# Sus scrofa NUDC Nuclear migration protein nudC

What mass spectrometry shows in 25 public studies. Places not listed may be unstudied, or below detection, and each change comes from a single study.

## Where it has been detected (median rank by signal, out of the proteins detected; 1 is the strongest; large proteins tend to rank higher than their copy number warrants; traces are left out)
• endometrium — no. 210 of 5100 (1 study)
• pancreatic ductal organoids — no. 420 of 8300 (1 study)
• granulosa cells — no. 390 of 4300 (1 study)
• anterior pituitary cells — no. 490 of 6400 (1 study)
• liver — no. 550 of 5600 (1 study)
• pituitary gland — no. 710 of 6400 (1 study)
• jejunum — no. 620 of 3500 (1 study)
• cecum — no. 640 of 3500 (1 study)
• cerebral cortex — no. 730 of 4600 (1 study)
• proximal colon — no. 640 of 3500 (1 study)
• IPEC-J2 cells — no. 510 of 2000 (1 study)
• IPEC-J2 cells (Sus scrofa with Salmonella enterica) — no. 540 of 2100 (1 study)
• skeletal muscle — no. 660 of 3000 (1 study)
• right ventricle — no. 880 of 5000 (1 study)
• duodenum — no. 740 of 3500 (1 study)
• longissimus dorsi muscle — no. 890 of 5100 (1 study)
• right atrium — no. 940 of 5200 (1 study)
• peripheral blood mononuclear cells — no. 700 of 2800 (1 study)
• left atrium — no. 960 of 5200 (1 study)
• caudate nucleus — no. 960 of 5100 (1 study)
• distal colon — no. 780 of 3200 (1 study)
• airway leukocytes — no. 690 of 2400 (1 study)
• left ventricle — no. 1000 of 5000 (1 study)
• lung — no. 970 of 4200 (2 studies, 780 to 1200)
• jejunum (Sus scrofa domesticus with Porcine epidemic diarrhea virus) — no. 530 of 1300 (1 study)
• lung lower lobe — no. 870 of 3200 (1 study)
• lung — no. 810 of 2800 (2 studies, 560 to 1100)
• lung upper lobe — no. 940 of 2900 (1 study)
• stomach fundus — no. 870 of 2400 (1 study)
• jejunum — no. 670 of 1300 (1 study)
• pancreas — no. 1600 of 6500 (2 studies, 980 to 2200)
• kidney — no. 1200 of 3300 (1 study)
• ileum — no. 1200 of 3300 (1 study)
• heart left ventricle — no. 1200 of 3500 (1 study)
• fermented sausage (Sus scrofa with Lactococcus lactis) — no. 920 of 1900 (1 study)
• stomach pylorus — no. 1200 of 3000 (1 study)

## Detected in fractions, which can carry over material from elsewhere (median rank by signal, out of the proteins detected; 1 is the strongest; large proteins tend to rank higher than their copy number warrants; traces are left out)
• kidney, cytosol — no. 410 of 1600 (1 study)